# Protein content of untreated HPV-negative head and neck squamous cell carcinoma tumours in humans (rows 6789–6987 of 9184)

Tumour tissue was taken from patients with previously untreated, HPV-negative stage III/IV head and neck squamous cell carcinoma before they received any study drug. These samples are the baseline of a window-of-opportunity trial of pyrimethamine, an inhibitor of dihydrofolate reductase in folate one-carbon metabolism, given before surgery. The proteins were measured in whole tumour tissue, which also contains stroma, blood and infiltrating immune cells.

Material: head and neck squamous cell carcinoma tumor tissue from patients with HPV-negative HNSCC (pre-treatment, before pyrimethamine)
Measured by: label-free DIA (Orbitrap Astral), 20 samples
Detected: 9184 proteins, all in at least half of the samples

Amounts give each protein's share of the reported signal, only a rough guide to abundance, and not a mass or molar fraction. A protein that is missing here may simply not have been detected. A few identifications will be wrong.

6789. GCFC2 – Intron Large complex component GCFC2 [P16383]	1.4 ppm
6790. NAAA – N-acylethanolamine-hydrolyzing acid amidase [Q02083]	1.4 ppm
6791. LRATD2 – Protein LRATD2 [Q96KN1]	1.4 ppm
6792. DTD2 – D-aminoacyl-tRNA deacylase 2 [Q96FN9]	1.4 ppm
6793. TNFRSF10C – Tumor necrosis factor receptor superfamily member 10C [O14798]	1.4 ppm
6794. CHKB – Choline/ethanolamine kinase [Q9Y259]	1.4 ppm
6795. RASSF5 – Ras association domain-containing protein 5 [Q8WWW0]	1.4 ppm
6796. MSRB3 – Methionine-R-sulfoxide reductase B3 [Q8IXL7]	1.4 ppm
6797. INSR – Insulin receptor [P06213]	1.4 ppm
6798. ZNF615 – Zinc finger protein 615 [Q8N8J6]	1.4 ppm
6799. MRPS21 – Small ribosomal subunit protein bS21m [P82921]	1.4 ppm
6800. MLH1 – DNA mismatch repair protein Mlh1 [P40692]	1.4 ppm
6801. ARHGAP24 – Rho GTPase-activating protein 24 [Q8N264]	1.4 ppm
6802. CYB5R4 – Cytochrome b5 reductase 4 [Q7L1T6]	1.4 ppm
6803. ORC2 – Origin recognition complex subunit 2 [Q13416]	1.4 ppm
6804. CENPX – Centromere protein X [A8MT69]	1.4 ppm
6805. L1CAM – Neural cell adhesion molecule L1 [P32004]	1.4 ppm
6806. LIG4 – DNA ligase 4 [P49917]	1.4 ppm
6807. RC3H1 – Roquin-1 [Q5TC82]	1.4 ppm
6808. TMEM164 – Transmembrane protein 164 [Q5U3C3]	1.4 ppm
6809. ORC5 – Origin recognition complex subunit 5 [O43913]	1.4 ppm
6810. PLXDC1 – Plexin domain-containing protein 1 [Q8IUK5]	1.4 ppm
6811. SEMA7A – Semaphorin-7A [O75326]	1.4 ppm
6812. ATP13A3 – Polyamine-transporting ATPase 13A3 [Q9H7F0]	1.4 ppm
6813. SLC25A36 – Solute carrier family 25 member 36 [Q96CQ1]	1.4 ppm
6814. MARK1 – Serine/threonine-protein kinase MARK1 [Q9P0L2]	1.4 ppm
6815. HAAO – 3-hydroxyanthranilate 3,4-dioxygenase [P46952]	1.4 ppm
6816. GDAP1 – Ganglioside-induced differentiation-associated protein 1 [Q8TB36]	1.4 ppm
6817. IGLV5-39 – Immunoglobulin lambda variable 5-39 [A0A0G2JS06]	1.3 ppm
6818. USF1 – Upstream stimulatory factor 1 [P22415]	1.3 ppm
6819. POP4 – Ribonuclease P protein subunit p29 [O95707]	1.3 ppm
6820. FADS3 – Fatty acid desaturase 3 [Q9Y5Q0]	1.3 ppm
6821. KCTD15 – BTB/POZ domain-containing protein KCTD15 [Q96SI1]	1.3 ppm
6822. RBM6 – RNA-binding protein 6 [P78332]	1.3 ppm
6823. TJAP1 – Tight junction-associated protein 1 [Q5JTD0]	1.3 ppm
6824. TNIP1 – TNFAIP3-interacting protein 1 [Q15025]	1.3 ppm
6825. WDR55 – WD repeat-containing protein 55 [Q9H6Y2]	1.3 ppm
6826. NT5DC3 – 5'-nucleotidase domain-containing protein 3 [Q86UY8]	1.3 ppm
6827. KCTD14 – BTB/POZ domain-containing protein KCTD14 [Q9BQ13]	1.3 ppm
6828. FRMD6 – FERM domain-containing protein 6 [Q96NE9]	1.3 ppm
6829. INTS7 – Integrator complex subunit 7 [Q9NVH2]	1.3 ppm
6830. EPB41L5 – Band 4.1-like protein 5 [Q9HCM4]	1.3 ppm
6831. DNAJC19 – Mitochondrial import inner membrane translocase subunit TIM14 [Q96DA6]	1.3 ppm
6832. HMGCR – 3-hydroxy-3-methylglutaryl-coenzyme A reductase [P04035]	1.3 ppm
6833. LETMD1 – LETM1 domain-containing protein 1 [Q6P1Q0]	1.3 ppm
6834. TPST2 – Protein-tyrosine sulfotransferase 2 [O60704]	1.3 ppm
6835. ATXN7L3B – Ataxin-7-like protein 3B [Q96GX2]	1.3 ppm
6836. IQSEC1 – IQ motif and SEC7 domain-containing protein 1 [Q6DN90]	1.3 ppm
6837. SDSL – Serine dehydratase-like [Q96GA7]	1.3 ppm
6838. CDK16 – Cyclin-dependent kinase 16 [Q00536]	1.3 ppm
6839. BRD2 – Bromodomain-containing protein 2 [P25440]	1.3 ppm
6840. SURF1 – Surfeit locus protein 1 [Q15526]	1.3 ppm
6841. KMT2D – Histone-lysine N-methyltransferase 2D [O14686]	1.3 ppm
6842. NT5DC2 – 5'-nucleotidase domain-containing protein 2 [Q9H857]	1.3 ppm
6843. SULF1 – Extracellular sulfatase Sulf-1 [Q8IWU6]	1.3 ppm
6844. PLXNA2 – Plexin-A2 [O75051]	1.3 ppm
6845. ATG13 – Autophagy-related protein 13 [O75143]	1.3 ppm
6846. ABCB1 – ATP-dependent translocase ABCB1 [P08183]	1.3 ppm
6847. HERC1 – Probable E3 ubiquitin-protein ligase HERC1 [Q15751]	1.3 ppm
6848. DERL3 – Derlin-3 [Q96Q80]	1.3 ppm
6849. METTL5 – rRNA N(6)-adenosine-methyltransferase METTL5 [Q9NRN9]	1.3 ppm
6850. GDE1 – Glycerophosphodiester phosphodiesterase 1 [Q9NZC3]	1.3 ppm
6851. SYF2 – Pre-mRNA-splicing factor SYF2 [O95926]	1.3 ppm
6852. ENPP4 – Bis(5'-adenosyl)-triphosphatase ENPP4 [Q9Y6X5]	1.3 ppm
6853. STIM2 – Stromal interaction molecule 2 [Q9P246]	1.3 ppm
6854. ADAM8 – Disintegrin and metalloproteinase domain-containing protein 8 [P78325]	1.3 ppm
6855. YOD1 – Ubiquitin thioesterase OTU1 [Q5VVQ6]	1.3 ppm
6856. TTC7A – Tetratricopeptide repeat protein 7A [Q9ULT0]	1.3 ppm
6857. MICAL2 – [F-actin]-monooxygenase MICAL2 [O94851]	1.3 ppm
6858. MAN2C1 – Alpha-mannosidase 2C1 [Q9NTJ4]	1.3 ppm
6859. PVR – Poliovirus receptor [P15151]	1.3 ppm
6860. CDC42EP2 – Cdc42 effector protein 2 [O14613]	1.3 ppm
6861. PIP5K1A – Phosphatidylinositol 4-phosphate 5-kinase type-1 alpha [Q99755]	1.3 ppm
6862. CTH – Cystathionine gamma-lyase [P32929]	1.3 ppm
6863. ANKIB1 – Ankyrin repeat and IBR domain-containing protein 1 [Q9P2G1]	1.3 ppm
6864. PITPNM3 – Membrane-associated phosphatidylinositol transfer protein 3 [Q9BZ71]	1.3 ppm
6865. VPS13B – Intermembrane lipid transfer protein VPS13B [Q7Z7G8]	1.3 ppm
6866. DHX57 – Putative ATP-dependent RNA helicase DHX57 [Q6P158]	1.3 ppm
6867. PTPN14 – Tyrosine-protein phosphatase non-receptor type 14 [Q15678]	1.3 ppm
6868. SDHAF2 – Succinate dehydrogenase assembly factor 2, mitochondrial [Q9NX18]	1.3 ppm
6869. CD274 – Programmed cell death 1 ligand 1 [Q9NZQ7]	1.3 ppm
6870. SLC25A28 – Mitoferrin-2 [Q96A46]	1.3 ppm
6871. RPS4Y1 – Small ribosomal subunit protein eS4, Y isoform 1 [P22090]	1.3 ppm
6872. RPTOR – Regulatory-associated protein of mTOR [Q8N122]	1.3 ppm
6873. AP4E1 – AP-4 complex subunit epsilon-1 [Q9UPM8]	1.3 ppm
6874. TTC13 – Tetratricopeptide repeat protein 13 [Q8NBP0]	1.3 ppm
6875. FUT3 – 3-galactosyl-N-acetylglucosaminide 4-alpha-L-fucosyltransferase FUT3 [P21217]	1.3 ppm
6876. SETD1A – Histone-lysine N-methyltransferase SETD1A [O15047]	1.3 ppm
6877. MYPN – Myopalladin [Q86TC9]	1.3 ppm
6878. DPH2 – 2-(3-amino-3-carboxypropyl)histidine synthase subunit 2 [Q9BQC3]	1.3 ppm
6879. GALNT4 – Polypeptide N-acetylgalactosaminyltransferase 4 [Q8N4A0]	1.3 ppm
6880. ERCC8 – DNA excision repair protein ERCC-8 [Q13216]	1.3 ppm
6881. CCPG1 – Cell cycle progression protein 1 [Q9ULG6]	1.3 ppm
6882. TGFBR2 – TGF-beta receptor type-2 [P37173]	1.3 ppm
6883. TTF2 – Transcription termination factor 2 [Q9UNY4]	1.3 ppm
6884. PLAT – Tissue-type plasminogen activator [P00750]	1.3 ppm
6885. PPP1R14A – Protein phosphatase 1 regulatory subunit 14A [Q96A00]	1.3 ppm
6886. ENTPD5 – Nucleoside diphosphate phosphatase ENTPD5 [O75356]	1.3 ppm
6887. PRUNE1 – Exopolyphosphatase PRUNE1 [Q86TP1]	1.3 ppm
6888. CCDC50 – Coiled-coil domain-containing protein 50 [Q8IVM0]	1.3 ppm
6889. CST6 – Cystatin-M [Q15828]	1.3 ppm
6890. HBQ1 – Hemoglobin subunit theta-1 [P09105]	1.3 ppm
6891. RHBDF1 – Inactive rhomboid protein 1 [Q96CC6]	1.2 ppm
6892. IFI27 – Interferon alpha-inducible protein 27, mitochondrial [P40305]	1.2 ppm
6893. TMEM179B – Transmembrane protein 179B [Q7Z7N9]	1.2 ppm
6894. UBE2J2 – Ubiquitin-conjugating enzyme E2 J2 [Q8N2K1]	1.2 ppm
6895. KRT34 – Keratin, type I cuticular Ha4 [O76011]	1.2 ppm
6896. CYSTM1 – Cysteine-rich and transmembrane domain-containing protein 1 [Q9H1C7]	1.2 ppm
6897. RAB29 – Ras-related protein Rab-7L1 [O14966]	1.2 ppm
6898. ATG2B – Autophagy-related protein 2 homolog B [Q96BY7]	1.2 ppm
6899. NSA2 – Ribosome biogenesis protein NSA2 homolog [O95478]	1.2 ppm
6900. B3GLCT – Beta-1,3-glucosyltransferase [Q6Y288]	1.2 ppm
6901. CTIF – CBP80/20-dependent translation initiation factor [O43310]	1.2 ppm
6902. SESN2 – Sestrin-2 [P58004]	1.2 ppm
6903. STX10 – Syntaxin-10 [O60499]	1.2 ppm
6904. TNK1 – Non-receptor tyrosine-protein kinase TNK1 [Q13470]	1.2 ppm
6905. TPK1 – Thiamine pyrophosphokinase 1 [Q9H3S4]	1.2 ppm
6906. MMADHC – Cobalamin trafficking protein CblD [Q9H3L0]	1.2 ppm
6907. UHRF2 – E3 ubiquitin-protein ligase UHRF2 [Q96PU4]	1.2 ppm
6908. GPALPP1 – GPALPP motifs-containing protein 1 [Q8IXQ4]	1.2 ppm
6909. USP16 – Ubiquitin carboxyl-terminal hydrolase 16 [Q9Y5T5]	1.2 ppm
6910. DNAJC21 – DnaJ homolog subfamily C member 21 [Q5F1R6]	1.2 ppm
6911. KLHDC8B – Kelch domain-containing protein 8B [Q8IXV7]	1.2 ppm
6912. UQCC1 – Ubiquinol-cytochrome c reductase complex assembly factor 1 [Q9NVA1]	1.2 ppm
6913. ZWILCH – Protein zwilch homolog [Q9H900]	1.2 ppm
6914. CELSR1 – Cadherin EGF LAG seven-pass G-type receptor 1 [Q9NYQ6]	1.2 ppm
6915. ANKRD35 – Ankyrin repeat domain-containing protein 35 [Q8N283]	1.2 ppm
6916. TM9SF1 – Transmembrane 9 superfamily member 1 [O15321]	1.2 ppm
6917. PRSS22 – Brain-specific serine protease 4 [Q9GZN4]	1.2 ppm
6918. NCOA3 – Nuclear receptor coactivator 3 [Q9Y6Q9]	1.2 ppm
6919. HMGN5 – High mobility group nucleosome-binding domain-containing protein 5 [P82970]	1.2 ppm
6920. AMOTL2 – Angiomotin-like protein 2 [Q9Y2J4]	1.2 ppm
6921. DMXL1 – DmX-like protein 1 [Q9Y485]	1.2 ppm
6922. KLHL22 – Kelch-like protein 22 [Q53GT1]	1.2 ppm
6923. PIKFYVE – 1-phosphatidylinositol 3-phosphate 5-kinase [Q9Y2I7]	1.2 ppm
6924. TMEM131 – Transmembrane protein 131 [Q92545]	1.2 ppm
6925. SMYD3 – Histone-lysine N-methyltransferase SMYD3 [Q9H7B4]	1.2 ppm
6926. GPATCH2 – G patch domain-containing protein 2 [Q9NW75]	1.2 ppm
6927. TGM5 – Protein-glutamine gamma-glutamyltransferase 5 [O43548]	1.2 ppm
6928. PITPNM1 – Membrane-associated phosphatidylinositol transfer protein 1 [O00562]	1.2 ppm
6929. SNX29 – Sorting nexin-29 [Q8TEQ0]	1.2 ppm
6930. IGKV1-8 – Immunoglobulin kappa variable 1-8 [A0A0C4DH67]	1.2 ppm
6931. MGA – MAX gene-associated protein [Q8IWI9]	1.2 ppm
6932. MASTL – Serine/threonine-protein kinase greatwall [Q96GX5]	1.2 ppm
6933. CHCHD1 – Small ribosomal subunit protein mS37 [Q96BP2]	1.2 ppm
6934. KIZ – Centrosomal protein kizuna [Q2M2Z5]	1.2 ppm
6935. HSPB3 – Heat shock protein beta-3 [Q12988]	1.2 ppm
6936. TSPAN10 – Tetraspanin-10 [Q9H1Z9]	1.2 ppm
6937. DNLZ – DNL-type zinc finger protein [Q5SXM8]	1.2 ppm
6938. OBSL1 – Obscurin-like protein 1 [O75147]	1.2 ppm
6939. CYP4F3 – Cytochrome P450 4F3 [Q08477]	1.2 ppm
6940. ASF1A – Histone chaperone ASF1A [Q9Y294]	1.2 ppm
6941. UBXN8 – UBX domain-containing protein 8 [O00124]	1.2 ppm
6942. CPE – Carboxypeptidase E [P16870]	1.2 ppm
6943. KLF3 – Krueppel-like factor 3 [P57682]	1.2 ppm
6944. INPP5F – Phosphatidylinositide phosphatase SAC2 [Q9Y2H2]	1.2 ppm
6945. FAM241A – Uncharacterized protein FAM241A [Q8N8J7]	1.2 ppm
6946. ZFAND1 – AN1-type zinc finger protein 1 [Q8TCF1]	1.2 ppm
6947. IFT20 – Intraflagellar transport protein 20 homolog [Q8IY31]	1.2 ppm
6948. DESI1 – Desumoylating isopeptidase 1 [Q6ICB0]	1.2 ppm
6949. KHNYN – Protein KHNYN [O15037]	1.2 ppm
6950. MIEF1 – Mitochondrial dynamics protein MIEF1 [Q9NQG6]	1.2 ppm
6951. KCTD21 – BTB/POZ domain-containing protein KCTD21 [Q4G0X4]	1.2 ppm
6952. YPEL5 – Protein yippee-like 5 [P62699]	1.2 ppm
6953. LRRC20 – Leucine-rich repeat-containing protein 20 [Q8TCA0]	1.2 ppm
6954. SRGAP1 – SLIT-ROBO Rho GTPase-activating protein 1 [Q7Z6B7]	1.2 ppm
6955. TEAD3 – Transcriptional enhancer factor TEF-5 [Q99594]	1.2 ppm
6956. CORO6 – Coronin-6 [Q6QEF8]	1.2 ppm
6957. CDC20 – Cell division cycle protein 20 homolog [Q12834]	1.2 ppm
6958. DNAJB14 – DnaJ homolog subfamily B member 14 [Q8TBM8]	1.2 ppm
6959. CNNM3 – Metal transporter CNNM3 [Q8NE01]	1.2 ppm
6960. TRIT1 – tRNA dimethylallyltransferase [Q9H3H1]	1.2 ppm
6961. MTFP1 – Mitochondrial fission process protein 1 [Q9UDX5]	1.2 ppm
6962. BTN3A1 – Butyrophilin subfamily 3 member A1 [O00481]	1.2 ppm
6963. EXOC6 – Exocyst complex component 6 [Q8TAG9]	1.2 ppm
6964. AADAC – Arylacetamide deacetylase [P22760]	1.2 ppm
6965. HYCC1 – Hyccin [Q9BYI3]	1.2 ppm
6966. MORF4L2 – Mortality factor 4-like protein 2 [Q15014]	1.2 ppm
6967. CALHM6 – Calcium homeostasis modulator protein 6 [Q5R3K3]	1.2 ppm
6968. DHRSX – Polyprenol dehydrogenase [Q8N5I4]	1.2 ppm
6969. NHEJ1 – Non-homologous end-joining factor 1 [Q9H9Q4]	1.1 ppm
6970. NDUFAF7 – Protein arginine methyltransferase NDUFAF7, mitochondrial [Q7L592]	1.1 ppm
6971. INHBA – Inhibin beta A chain [P08476]	1.1 ppm
6972. PIK3CB – Phosphatidylinositol 4,5-bisphosphate 3-kinase catalytic subunit beta isoform [P42338]	1.1 ppm
6973. HOMER1 – Homer protein homolog 1 [Q86YM7]	1.1 ppm
6974. GGT1 – Glutathione hydrolase 1 proenzyme [P19440]	1.1 ppm
6975. NPNT – Nephronectin [Q6UXI9]	1.1 ppm
6976. AP3M2 – AP-3 complex subunit mu-2 [P53677]	1.1 ppm
6977. CD320 – CD320 antigen [Q9NPF0]	1.1 ppm
6978. SELP – P-selectin [P16109]	1.1 ppm
6979. CCDC80 – Coiled-coil domain-containing protein 80 [Q76M96]	1.1 ppm
6980. KCTD1 – BTB/POZ domain-containing protein KCTD1 [Q719H9]	1.1 ppm
6981. SH3BP5L – SH3 domain-binding protein 5-like [Q7L8J4]	1.1 ppm
6982. ID1 – DNA-binding protein inhibitor ID-1 [P41134]	1.1 ppm
6983. AP4S1 – AP-4 complex subunit sigma-1 [Q9Y587]	1.1 ppm
6984. TENM4 – Teneurin-4 [Q6N022]	1.1 ppm
6985. RNF25 – E3 ubiquitin-protein ligase RNF25 [Q96BH1]	1.1 ppm
6986. WDR89 – WD repeat-containing protein 89 [Q96FK6]	1.1 ppm
6987. POMT2 – Protein O-mannosyl-transferase 2 [Q9UKY4]	1.1 ppm